# Lipids detected in cecal contents of untreated C57BL/6 mice

Cecal contents were collected from control C57BL/6 mice given vehicle in drinking water for 24 hours. The cecum holds a dense anaerobic microbial community that ferments material arriving from the small intestine. Lipids were profiled by untargeted positive-mode reversed-phase LC-MS/MS.

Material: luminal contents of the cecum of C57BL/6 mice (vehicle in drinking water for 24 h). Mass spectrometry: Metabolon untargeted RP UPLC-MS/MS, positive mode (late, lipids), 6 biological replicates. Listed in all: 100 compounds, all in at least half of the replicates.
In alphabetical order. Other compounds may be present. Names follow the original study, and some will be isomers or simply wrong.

| name | seen in |
| --- | --- |
| 1-Deoxysphinganine | 6/6 |
| alpha-Tocopherol | 6/6 |
| alpha-Tocopherol acetate | 6/6 |
| alpha-Tocotrienol | 6/6 |
| Arachidonoyl ethanolamide | 6/6 |
| beta-Cryptoxanthin | 6/6 |
| beta-Sitosterol | 6/6 |
| Bilirubin | 6/6 |
| Bilirubin (tentative) | 4/6 |
| Biliverdin | 6/6 |
| Campesterol | 5/6 |
| CAR 12:1 | 5/6 |
| CAR 17:0 (tentative) | 6/6 |
| CAR 18:0;DC (tentative) | 5/6 |
| CAR 18:1;DC (tentative) | 6/6 |
| CAR 18:2 (tentative) | 6/6 |
| CAR 18:3 (tentative) | 6/6 |
| Carotene diol | 6/6 |
| Cer 18:0;O2/16:0 | 6/6 |
| Cer 18:0;O2/18:0 (tentative) | 6/6 |
| Cer 18:0;O3/16:0 | 6/6 |
| Cer 18:1;O2/16:0;OH | 6/6 |
| Cer 18:1;O2/18:1 (tentative) | 6/6 |
| Cer 20:1;O2/20:0 (tentative) | 6/6 |
| Cer 32:1;O2 (tentative) | 6/6 |
| Cer 42:3;O2 (tentative) | 3/6 |
| Cer t18:0/18:0 (tentative) | 6/6 |
| Cholest-4-en-3-one | 6/6 |
| Cholesterol | 6/6 |
| D-Urobilin | 5/6 |
| Dehydrophytosphingosine (tentative) | 6/6 |
| delta-Tocopherol | 6/6 |
| DG 16:0_18:2 (tentative) | 6/6 |
| DG 16:0_18:3 (tentative) | 3/6 |
| DG 18:0_18:2 (tentative) | 4/6 |
| DG 18:1_18:1 (tentative) | 4/6 |
| DG 18:1_18:2 | 6/6 |
| DG 18:1_20:4 (tentative) | 3/6 |
| DG 18:2_18:2 (tentative) | 6/6 |
| DG 18:2_18:3 (tentative) | 6/6 |
| DG 18:2_22:6 (tentative) | 6/6 |
| DG 34:3 (tentative) | 4/6 |
| DGDG 16:0/18:2 (tentative) | 6/6 |
| DGDG 18:2/18:2 (tentative) | 6/6 |
| DGDG 18:2/18:3 (tentative) | 3/6 |
| DGDG 18:3/18:3 | 3/6 |
| FAHFA 18:2/18:0 (tentative) | 4/6 |
| gamma-Tocopherol or beta-Tocopherol | 6/6 |
| gamma-Tocotrienol | 6/6 |
| Heme | 3/6 |
| Heptadecanoyl ethanolamide (tentative) | 3/6 |
| Lignoceroyl ethanolamide (tentative) | 5/6 |
| LPC 22:0 | 6/6 |
| LPC 24:0 | 6/6 |
| LPC 24:1 (tentative) | 6/6 |
| LPE P-16:0 (tentative) | 4/6 |
| LPE P-18:0 (tentative) | 6/6 |
| MGDG 16:0_18:2 (tentative) | 6/6 |
| MGDG 18:2/18:2 (tentative) | 6/6 |
| NAE 22:0 (tentative) | 6/6 |
| Oleoylcholine | 5/6 |
| Palmitoleoyl ethanolamide (tentative) | 5/6 |
| Palmitoyl ethanolamide | 6/6 |
| Palmitoylcholine | 6/6 |
| PC 14:0/16:0 | 6/6 |
| PC 16:0/15:0 (tentative) | 4/6 |
| PC 16:0/16:0 | 6/6 |
| PC 16:0/16:1 (tentative) | 6/6 |
| PC 16:0/18:1 | 6/6 |
| PC 17:0/18:1 (tentative) | 6/6 |
| PC 18:0/18:1 | 6/6 |
| PC 18:1/18:2 (tentative) | 6/6 |
| PE 16:0/16:1 (tentative) | 6/6 |
| PE 16:0/18:1 | 6/6 |
| PE 16:0_16:0 (tentative) | 6/6 |
| PE 18:0/18:1 | 6/6 |
| PE 18:2_18:2 (tentative) | 6/6 |
| PE P-16:0/18:1 (tentative) | 6/6 |
| PE P-16:0/18:2 (tentative) | 6/6 |
| PE P-16:0/20:4 (tentative) | 6/6 |
| PE P-16:0/22:6 (tentative) | 6/6 |
| PE P-18:0/20:4 (tentative) | 6/6 |
| PG 16:0_16:0 | 6/6 |
| PG 16:0_18:1 | 6/6 |
| Pheophorbide A | 6/6 |
| Pheophytin a | 6/6 |
| Phytosphingosine | 6/6 |
| PI 16:0/18:1 (tentative) | 4/6 |
| PI 16:0/18:2 | 6/6 |
| Protoporphyrin IX | 6/6 |
| PS 18:0_18:1 | 6/6 |
| SM 18:1;O2/16:0;O (tentative) | 5/6 |
| SM 18:1;O2/24:1 or SM 18:2;O2/24:0 (tentative) | 6/6 |
| SPH 17:1;O2 | 6/6 |
| Sphingadienine | 6/6 |
| Sphinganine | 6/6 |
| Sphingosine | 6/6 |
| Stearoyl ethanolamide | 6/6 |
| Stearoylcholine (tentative) | 3/6 |
| Stigmastadienone | 6/6 |

Far fewer intact glycerophospholipids are detected here than in small intestinal contents. Diacylglycerols, plant galactolipids, phytosterols and chlorophyll derivatives remain. D-urobilin appears, a product of microbial reduction of bilirubin that is typical of the large bowel.